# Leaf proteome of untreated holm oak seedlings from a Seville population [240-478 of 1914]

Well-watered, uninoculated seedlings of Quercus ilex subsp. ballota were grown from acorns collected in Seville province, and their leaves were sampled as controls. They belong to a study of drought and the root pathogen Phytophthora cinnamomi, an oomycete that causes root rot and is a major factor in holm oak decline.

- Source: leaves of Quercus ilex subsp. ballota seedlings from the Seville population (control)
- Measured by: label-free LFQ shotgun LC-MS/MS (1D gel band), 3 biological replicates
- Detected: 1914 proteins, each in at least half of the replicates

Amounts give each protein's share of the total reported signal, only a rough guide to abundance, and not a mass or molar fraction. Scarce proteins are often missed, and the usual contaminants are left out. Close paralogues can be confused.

| Id | Protein | Amount (ppm) | Detected in |
| --- | --- | --- | --- |
| qilexprot_65007pgmPhosphoglucomutase5.4. | qilexprot_65007 | 400 | 3/3 |
| qilexprot_38735NPQ4Photosystem | qilexprot_38735 | 400 | 3/3 |
| qilexprot_22082atpFATP | qilexprot_22082 | 400 | 3/3 |
| qilexprot_25961DHAR2Glutathione | qilexprot_25961 | 390 | 3/3 |
| qilexprot_7876AFRRMonodehydroascorbate | qilexprot_7876 | 390 | 3/3 |
| qilexprot_35171bt2ADP-glucose | qilexprot_35171 | 390 | 3/3 |
| qilexprot_13916GORGlutathione | qilexprot_13916 | 390 | 3/3 |
| qilexprot_41472CRBCSP41-bGO:0000272 | qilexprot_41472 | 390 | 3/3 |
| qilexprot_34141trNAD(P)-binding | qilexprot_34141 | 380 | 3/3 |
| qilexprot_29045dmdAProtein | qilexprot_29045 | 380 | 3/3 |
| qilexprot_71234rfbBUDP-sulfoquinovose | qilexprot_71234 | 380 | 3/3 |
| qilexprot_56886fnrFerredoxin--NADP | qilexprot_56886 | 380 | 3/3 |
| qilexprot_52461UBA2AHeterogeneous | qilexprot_52461 | 380 | 3/3 |
| qilexprot_4070PSBRPhotosystem | qilexprot_4070 | 380 | 3/3 |
| qilexprot_61791nuo40NADH | qilexprot_61791 | 380 | 3/3 |
| qilexprot_57046mMDHMalate | qilexprot_57046 | 370 | 3/3 |
| qilexprot_79169Sb03g011745Putative | qilexprot_79169 | 370 | 3/3 |
| qilexprot_40471ATPDATP | qilexprot_40471 | 370 | 3/3 |
| qilexprot_71766fusAElongation | qilexprot_71766 | 370 | 3/3 |
| qilexprot_6759RPS740S | qilexprot_6759 | 360 | 3/3 |
| qilexprot_65736pgkPhosphoglycerate | qilexprot_65736 | 360 | 3/3 |
| qilexprot_45536FTSZ1Cell | qilexprot_45536 | 360 | 3/3 |
| qilexprot_55364gapAGlyceraldehyde-3-phos | qilexprot_55364 | 360 | 3/3 |
| qilexprot_77638PBA1Proteasome | qilexprot_77638 | 360 | 3/3 |
| qilexprot_10277argCAGPR1.2.1.38GO:004668 | qilexprot_10277 | 360 | 3/3 |
| qilexprot_21766SDH5Succinate | qilexprot_21766 | 360 | 3/3 |
| qilexprot_19886PSAT1Phosphoserine | qilexprot_19886 | 360 | 3/3 |
| qilexprot_50CLPB3Chaperone | qilexprot_50 | 360 | 3/3 |
| qilexprot_68348SEO1Sieve | qilexprot_68348 | 350 | 3/3 |
| qilexprot_49279PAP3Plastid | qilexprot_49279 | 350 | 3/3 |
| qilexprot_66905CXE1CXE | qilexprot_66905 | 350 | 3/3 |
| qilexprot_14850ATPCATP | qilexprot_14850 | 350 | 3/3 |
| qilexprot_61544GLB1Nitrogen | qilexprot_61544 | 350 | 3/3 |
| qilexprot_61664sufCIron-sulfur | qilexprot_61664 | 340 | 3/3 |
| qilexprot_71551ubqBUbiquitin-60S | qilexprot_71551 | 340 | 3/3 |
| qilexprot_39018cat1Catalase | qilexprot_39018 | 340 | 3/3 |
| qilexprot_33440MTN15'-methylthioadenosin | qilexprot_33440 | 340 | 3/3 |
| qilexprot_34779arp60S | qilexprot_34779 | 330 | 3/3 |
| qilexprot_20787sqdBUridine | qilexprot_20787 | 330 | 3/3 |
| qilexprot_10351FBP19Peptidyl-prolyl | qilexprot_10351 | 330 | 3/3 |
| qilexprot_38494PREP1Presequence | qilexprot_38494 | 320 | 3/3 |
| qilexprot_51949hibch3-hydroxyisobutyryl- | qilexprot_51949 | 320 | 3/3 |
| qilexprot_38354rf2cCytosolic | qilexprot_38354 | 320 | 3/3 |
| qilexprot_77592At4g09670Uncharacterized | qilexprot_77592 | 320 | 3/3 |
| qilexprot_35756dlstDihydrolipoyllysine-r | qilexprot_35756 | 320 | 3/3 |
| qilexprot_20347dapHHexapeptide | qilexprot_20347 | 320 | 3/3 |
| qilexprot_32837PGSC0003DMG400011334Simil | qilexprot_32837 | 320 | 3/3 |
| qilexprot_28343APX2APX21.11.1.11GO:00096 | qilexprot_28343 | 320 | 3/3 |
| qilexprot_14050GLO1Peroxisomal | qilexprot_14050 | 320 | 3/3 |
| qilexprot_6828PPOX1Protoporphyrinogen | qilexprot_6828 | 320 | 3/3 |
| qilexprot_13946At5g10730AT5g10730/MAJ23_ | qilexprot_13946 | 320 | 3/3 |
| qilexprot_59923APX2Ascorbate | qilexprot_59923 | 320 | 3/3 |
| qilexprot_38802bioAAminotransferase2.6.1 | qilexprot_38802 | 320 | 3/3 |
| qilexprot_70775SCPLSerine | qilexprot_70775 | 310 | 3/3 |
| qilexprot_51365PGDH1D-3-phosphoglycerate | qilexprot_51365 | 310 | 3/3 |
| qilexprot_10826gbf1Gbf1 | qilexprot_10826 | 310 | 3/3 |
| qilexprot_2955FHA14At2g21530GO:0009570 | qilexprot_2955 | 310 | 3/3 |
| qilexprot_19509NLP3Omega-amidase | qilexprot_19509 | 310 | 3/3 |
| qilexprot_47105sHSPSmall | qilexprot_47105 | 310 | 3/3 |
| qilexprot_49163ASP3Aspartate | qilexprot_49163 | 310 | 3/3 |
| qilexprot_16576MDAR5Monodehydroascorbate | qilexprot_16576 | 310 | 3/3 |
| qilexprot_67452HaploopQuinone | qilexprot_67452 | 310 | 3/3 |
| qilexprot_16236atpEATP | qilexprot_16236 | 310 | 3/3 |
| qilexprot_78564chi1Chitinase3.2.1.14 | qilexprot_78564 | 300 | 2/3 |
| qilexprot_68626fkbp4Peptidyl-prolyl | qilexprot_68626 | 300 | 3/3 |
| qilexprot_808gsaGSA5.4.3.8GO:0006779 | qilexprot_808 | 300 | 3/3 |
| qilexprot_31241gyaRGlyoxylate | qilexprot_31241 | 300 | 3/3 |
| qilexprot_17891HPRHydroxypyruvate | qilexprot_17891 | 300 | 3/3 |
| qilexprot_78823PAE1Proteasome | qilexprot_78823 | 300 | 3/3 |
| qilexprot_7851pgkPhosphoglycerate | qilexprot_7851 | 300 | 3/3 |
| qilexprot_11680PDHAPyruvate | qilexprot_11680 | 300 | 3/3 |
| qilexprot_50278NPQ4Photosystem | qilexprot_50278 | 300 | 3/3 |
| qilexprot_78188bcpACarboxyvinyl-carboxyp | qilexprot_78188 | 300 | 3/3 |
| qilexprot_68268AMI1Amidase | qilexprot_68268 | 300 | 3/3 |
| qilexprot_71289PSAFPhotosystem | qilexprot_71289 | 300 | 3/3 |
| qilexprot_24477metMethionine | qilexprot_24477 | 300 | 3/3 |
| qilexprot_20729ATP5DATP | qilexprot_20729 | 300 | 3/3 |
| qilexprot_22286efpElongation | qilexprot_22286 | 290 | 3/3 |
| qilexprot_41884IMDH23-isopropylmalate | qilexprot_41884 | 290 | 3/3 |
| qilexprot_52145PPD4PsbP | qilexprot_52145 | 290 | 3/3 |
| qilexprot_43163XYLAXylose | qilexprot_43163 | 290 | 3/3 |
| qilexprot_60155AIPAuxin-induced | qilexprot_60155 | 290 | 3/3 |
| qilexprot_70972Os08g0238200Os08g0238200 | qilexprot_70972 | 290 | 3/3 |
| qilexprot_19125CCR1Glycine-rich | qilexprot_19125 | 290 | 3/3 |
| qilexprot_42055PBF1Proteasome | qilexprot_42055 | 290 | 3/3 |
| qilexprot_38653sdh1Succinate | qilexprot_38653 | 280 | 3/3 |
| qilexprot_34927adkAdenylate | qilexprot_34927 | 280 | 3/3 |
| qilexprot_12436catCatalase1.11.1.6GO:000 | qilexprot_12436 | 280 | 3/3 |
| qilexprot_39121RPS20B40S | qilexprot_39121 | 280 | 3/3 |
| qilexprot_12941ap1Aspartic | qilexprot_12941 | 280 | 3/3 |
| qilexprot_73463CPLD2Haloacid | qilexprot_73463 | 280 | 3/3 |
| qilexprot_73695groEL60 | qilexprot_73695 | 280 | 3/3 |
| qilexprot_44639pgkPhosphoglycerate | qilexprot_44639 | 270 | 3/3 |
| qilexprot_5567gloAGlyoxalase | qilexprot_5567 | 270 | 3/3 |
| qilexprot_58693ltpNon-specific | qilexprot_58693 | 270 | 3/3 |
| qilexprot_6940pdhCDihydrolipoyllysine-re | qilexprot_6940 | 270 | 3/3 |
| qilexprot_58358bll6335Bll6335 | qilexprot_58358 | 270 | 3/3 |
| qilexprot_10884TIC62Protein | qilexprot_10884 | 260 | 3/3 |
| qilexprot_41437glsFGlutamate | qilexprot_41437 | 260 | 3/3 |
| qilexprot_23618CHIA1Endochitinase | qilexprot_23618 | 260 | 3/3 |
| qilexprot_26311AILP1Aluminum | qilexprot_26311 | 260 | 3/3 |
| qilexprot_8964CLPB2Putative | qilexprot_8964 | 260 | 3/3 |
| qilexprot_67058iolSAldo/keto | qilexprot_67058 | 260 | 3/3 |
| qilexprot_39041PDX13Pyridoxal | qilexprot_39041 | 260 | 3/3 |
| qilexprot_49794tef1Translation | qilexprot_49794 | 260 | 3/3 |
| qilexprot_13345eif3gEukaryotic | qilexprot_13345 | 260 | 3/3 |
| qilexprot_32875ADH1Alcohol | qilexprot_32875 | 260 | 3/3 |
| qilexprot_13398PSMB8Proteasome | qilexprot_13398 | 250 | 3/3 |
| qilexprot_9885At1g47710Serpin-ZX2.7.11.1 | qilexprot_9885 | 250 | 3/3 |
| qilexprot_56315QOD1Quinone-oxidoreductas | qilexprot_56315 | 250 | 3/3 |
| qilexprot_68347RCCRRed | qilexprot_68347 | 250 | 3/3 |
| qilexprot_20208BSPBark | qilexprot_20208 | 250 | 3/3 |
| qilexprot_56634trxAThioredoxin-15.3.4.1 | qilexprot_56634 | 250 | 3/3 |
| qilexprot_16696PPD3PsbP | qilexprot_16696 | 250 | 3/3 |
| qilexprot_11388RAD23DUbiquitin | qilexprot_11388 | 250 | 3/3 |
| qilexprot_178lat1Acetyltransferase | qilexprot_178 | 240 | 3/3 |
| qilexprot_20868f3h1Flavanone | qilexprot_20868 | 240 | 3/3 |
| qilexprot_16282acnAAconitase4.2.1.3GO:00 | qilexprot_16282 | 240 | 3/3 |
| qilexprot_28726CHRCProbable | qilexprot_28726 | 240 | 2/3 |
| qilexprot_35578dapCAminotransferase2.6.1 | qilexprot_35578 | 240 | 3/3 |
| qilexprot_29319HINT1Adenylylsulfatase | qilexprot_29319 | 240 | 3/3 |
| qilexprot_68821ptpAProlyl | qilexprot_68821 | 240 | 3/3 |
| qilexprot_77212psbECytochrome | qilexprot_77212 | 240 | 3/3 |
| qilexprot_36973eef1aEurkaryotic | qilexprot_36973 | 240 | 3/3 |
| qilexprot_29971RPL2150S | qilexprot_29971 | 240 | 3/3 |
| qilexprot_14179DHARDehydroascorbate | qilexprot_14179 | 240 | 3/3 |
| qilexprot_58702IM30Membrane-associated | qilexprot_58702 | 240 | 3/3 |
| qilexprot_74907hisNInositol | qilexprot_74907 | 240 | 3/3 |
| qilexprot_48577AKR2BAnkyrin | qilexprot_48577 | 240 | 3/3 |
| qilexprot_438cyp1PPIase5.2.1.8GO:0048364 | qilexprot_438 | 230 | 3/3 |
| qilexprot_19599DEGP8Protease | qilexprot_19599 | 230 | 3/3 |
| qilexprot_34563IDH1Isocitrate | qilexprot_34563 | 230 | 3/3 |
| qilexprot_46432flkPutative | qilexprot_46432 | 230 | 3/3 |
| qilexprot_70672PNSB2Photosynthetic | qilexprot_70672 | 230 | 3/3 |
| qilexprot_10047AGT1Serine--glyoxylate | qilexprot_10047 | 230 | 3/3 |
| qilexprot_52996amtAminomethyltransferase | qilexprot_52996 | 230 | 3/3 |
| qilexprot_23446NBS15TIR-NBS-LRR-TIR | qilexprot_23446 | 230 | 2/3 |
| qilexprot_20000aroES-formylglutathione | qilexprot_20000 | 230 | 3/3 |
| qilexprot_77853gpxGlutathione | qilexprot_77853 | 220 | 3/3 |
| qilexprot_74942hgdHomogentisate | qilexprot_74942 | 220 | 3/3 |
| qilexprot_78469IDH5Isocitrate | qilexprot_78469 | 220 | 3/3 |
| qilexprot_24628RPS540S | qilexprot_24628 | 220 | 3/3 |
| qilexprot_45526frk1Fructokinase2.7.1.4GO | qilexprot_45526 | 220 | 3/3 |
| qilexprot_11703DJA6Chaperone | qilexprot_11703 | 220 | 3/3 |
| qilexprot_65354PSBQ2Oxygen-evolving | qilexprot_65354 | 220 | 3/3 |
| qilexprot_21071GY1Glycinin | qilexprot_21071 | 220 | 3/3 |
| qilexprot_50910karKetol-acid | qilexprot_50910 | 220 | 3/3 |
| qilexprot_41839Sb04g005880Putative | qilexprot_41839 | 220 | 3/3 |
| qilexprot_38489PYD1Dihydropyrimidine | qilexprot_38489 | 210 | 3/3 |
| qilexprot_19368RBP45Polyadenylate-bindin | qilexprot_19368 | 210 | 3/3 |
| qilexprot_71502OVA6Proline--tRNA | qilexprot_71502 | 210 | 3/3 |
| qilexprot_7377garsGlycyl-tRNA | qilexprot_7377 | 210 | 3/3 |
| qilexprot_29588badhBetaine | qilexprot_29588 | 210 | 3/3 |
| qilexprot_6836MSIPutative | qilexprot_6836 | 210 | 3/3 |
| qilexprot_6933BOUMitochondrial | qilexprot_6933 | 210 | 3/3 |
| qilexprot_29428BnaC05g13240DBnaC05g13240 | qilexprot_29428 | 210 | 3/3 |
| qilexprot_46336SCPL18Serine | qilexprot_46336 | 210 | 3/3 |
| qilexprot_56587CBR2NADH-cytochrome | qilexprot_56587 | 210 | 3/3 |
| qilexprot_11498HPRGlycerate | qilexprot_11498 | 210 | 3/3 |
| qilexprot_29180EF2Elongation | qilexprot_29180 | 210 | 3/3 |
| qilexprot_34977gst1Glutathione | qilexprot_34977 | 200 | 3/3 |
| qilexprot_74210BnaA06g15400DBnaA06g15400 | qilexprot_74210 | 200 | 3/3 |
| qilexprot_77876Lysine | qilexprot_77876 | 200 | 3/3 |
| qilexprot_19126RBG7Glycine-rich | qilexprot_19126 | 200 | 2/3 |
| qilexprot_38949loxLipoxygenase1.13.11.12 | qilexprot_38949 | 200 | 3/3 |
| qilexprot_16395atpAV-type | qilexprot_16395 | 200 | 3/3 |
| qilexprot_39689PIFIPost-illumination | qilexprot_39689 | 200 | 3/3 |
| qilexprot_57823CYP26-2Peptidyl-prolyl | qilexprot_57823 | 200 | 3/3 |
| qilexprot_72590PHYPADRAFT_48298Predicted | qilexprot_72590 | 200 | 3/3 |
| qilexprot_77519ADKAdenosine | qilexprot_77519 | 200 | 3/3 |
| qilexprot_39093BnaAnng39860DBnaAnng39860 | qilexprot_39093 | 200 | 3/3 |
| qilexprot_77996IDH1Isocitrate | qilexprot_77996 | 200 | 3/3 |
| qilexprot_47460acnAAconitate | qilexprot_47460 | 200 | 3/3 |
| qilexprot_51807aicNascent | qilexprot_51807 | 200 | 3/3 |
| qilexprot_35251TIC40Protein | qilexprot_35251 | 200 | 3/3 |
| qilexprot_5488RCOM_1102050Oxidoreductase | qilexprot_5488 | 190 | 3/3 |
| qilexprot_73958PGI1Glucose-6-phosphate | qilexprot_73958 | 190 | 3/3 |
| qilexprot_4195NIFS1Cysteine | qilexprot_4195 | 190 | 3/3 |
| qilexprot_30220garsGlycine--tRNA | qilexprot_30220 | 190 | 3/3 |
| qilexprot_6949gadGlutamate | qilexprot_6949 | 190 | 3/3 |
| qilexprot_952RBG4Glycine-rich | qilexprot_952 | 190 | 3/3 |
| qilexprot_33825qorQuinone | qilexprot_33825 | 190 | 3/3 |
| qilexprot_46354scsASuccinyl-CoA | qilexprot_46354 | 190 | 3/3 |
| qilexprot_14756GAPBGlyceraldehyde-3-phos | qilexprot_14756 | 190 | 3/3 |
| qilexprot_16488cab1Chlorophyll | qilexprot_16488 | 190 | 3/3 |
| qilexprot_49485CAP10BChlorophyll | qilexprot_49485 | 190 | 3/3 |
| qilexprot_41198ap1Peroxidase1.11.1.7GO:0 | qilexprot_41198 | 190 | 3/3 |
| qilexprot_46669nab1Glycine-rich | qilexprot_46669 | 190 | 3/3 |
| qilexprot_32813At5g07020Proline-rich | qilexprot_32813 | 190 | 3/3 |
| qilexprot_71847Fubp1Far | qilexprot_71847 | 190 | 3/3 |
| qilexprot_16269PGMPPhosphoglucomutase | qilexprot_16269 | 190 | 3/3 |
| qilexprot_51203aocAllene | qilexprot_51203 | 190 | 3/3 |
| qilexprot_74117ndhMNAD(P)H-quinone | qilexprot_74117 | 190 | 3/3 |
| qilexprot_23677p69RF2OG-Fe(II) | qilexprot_23677 | 190 | 3/3 |
| qilexprot_45359agpADP-glucose | qilexprot_45359 | 180 | 3/3 |
| qilexprot_14300CHLIMagnesium-chelatase | qilexprot_14300 | 180 | 3/3 |
| qilexprot_78020catHCathepsin | qilexprot_78020 | 180 | 3/3 |
| qilexprot_15400RAF2Rubisco | qilexprot_15400 | 180 | 3/3 |
| qilexprot_48995MPPMitochondrial-processi | qilexprot_48995 | 180 | 3/3 |
| qilexprot_55310oas7Cysteine | qilexprot_55310 | 180 | 3/3 |
| qilexprot_29912ubiEUbiquinone/menaquinon | qilexprot_29912 | 180 | 3/3 |
| qilexprot_64293ppdbrPhenylpropenal | qilexprot_64293 | 180 | 3/3 |
| qilexprot_13734tasAldo/keto | qilexprot_13734 | 180 | 3/3 |
| qilexprot_76593PSA6PSA63.4.25.- | qilexprot_76593 | 180 | 3/3 |
| qilexprot_211RPT6A26S | qilexprot_211 | 180 | 3/3 |
| qilexprot_67493apgMPhosphoglycerate | qilexprot_67493 | 180 | 3/3 |
| qilexprot_4433NTRCNADPH-dependent | qilexprot_4433 | 180 | 3/3 |
| qilexprot_41844frrNADH | qilexprot_41844 | 180 | 3/3 |
| qilexprot_68937TIC22Protein | qilexprot_68937 | 180 | 3/3 |
| qilexprot_57198PGSC0003DMG400020288DUF29 | qilexprot_57198 | 180 | 3/3 |
| qilexprot_22636STIP1Stress-induced-phosp | qilexprot_22636 | 180 | 3/3 |
| qilexprot_63553catCatalase1.11.1.6GO:000 | qilexprot_63553 | 180 | 3/3 |
| qilexprot_1610LPD2Dihydrolipoyl | qilexprot_1610 | 180 | 3/3 |
| qilexprot_29525PURAAdenylosuccinate | qilexprot_29525 | 180 | 3/3 |
| qilexprot_16208VDE1Violaxanthin | qilexprot_16208 | 180 | 3/3 |
| qilexprot_20535BnaC03g45400DBnaC03g45400 | qilexprot_20535 | 180 | 3/3 |
| qilexprot_73358fnrFerredoxin--NADP | qilexprot_73358 | 170 | 3/3 |
| qilexprot_22406KAS13-oxoacyl-[acyl-carri | qilexprot_22406 | 170 | 3/3 |
| qilexprot_51721pkPyruvate | qilexprot_51721 | 170 | 3/3 |
| qilexprot_46276aocAllene | qilexprot_46276 | 170 | 3/3 |
| qilexprot_29429aactAcetyl-CoA | qilexprot_29429 | 170 | 3/3 |
| qilexprot_73403AILP1Aluminum | qilexprot_73403 | 170 | 3/3 |
| qilexprot_7256fusAElongation | qilexprot_7256 | 170 | 3/3 |
| qilexprot_24541At5g48020Non-heme | qilexprot_24541 | 170 | 3/3 |
| qilexprot_58429abaHAbscisic | qilexprot_58429 | 170 | 3/3 |
| qilexprot_68874PPD6PsbP | qilexprot_68874 | 170 | 3/3 |
| qilexprot_17260VATAV-type | qilexprot_17260 | 170 | 3/3 |
| qilexprot_14192BPA1Binding | qilexprot_14192 | 170 | 3/3 |
| qilexprot_78511cbbYHAD-superfamily | qilexprot_78511 | 170 | 3/3 |
| qilexprot_8378RAP4040S | qilexprot_8378 | 170 | 3/3 |
| qilexprot_23804IAP75Protein | qilexprot_23804 | 170 | 3/3 |
| qilexprot_19028PAB8Polyadenylate-binding | qilexprot_19028 | 170 | 3/3 |
| qilexprot_7499lhcb5Chlorophyll | qilexprot_7499 | 160 | 3/3 |
| qilexprot_63391fnrFerredoxin--NADP | qilexprot_63391 | 160 | 3/3 |
| qilexprot_27311PYD3Beta-ureidopropionase | qilexprot_27311 | 160 | 3/3 |
| qilexprot_33977MPPMitochondrial-processi | qilexprot_33977 | 160 | 3/3 |
| qilexprot_7036pfk6-phosphofructokinase | qilexprot_7036 | 160 | 3/3 |
| qilexprot_47052fkbp13Peptidyl-prolyl | qilexprot_47052 | 160 | 3/3 |
| qilexprot_44984xd6Alpha/beta | qilexprot_44984 | 160 | 3/3 |